# Pseudomonas aeruginosa PA14_03090 – Putative CBS domain [A0A0H2ZKI6]

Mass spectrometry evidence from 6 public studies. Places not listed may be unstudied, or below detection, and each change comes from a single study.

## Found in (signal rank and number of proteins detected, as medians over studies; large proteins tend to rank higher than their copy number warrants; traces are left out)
• pellicle biofilm: #620 of 1800 (1 study)
• cultured cells: #1400 of 2600 (5 studies, 420 to 1400)

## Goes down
• Pseudomonas aeruginosa UCBPP-PA14 cells in MOPS minimal medium | nutrient-replete growth vs 48 h nitrogen starvation | 4.5x (n=4)
• Pseudomonas aeruginosa PA14 liquid cultures | 3 h vs 1 h of growth | 4.2x (n=4)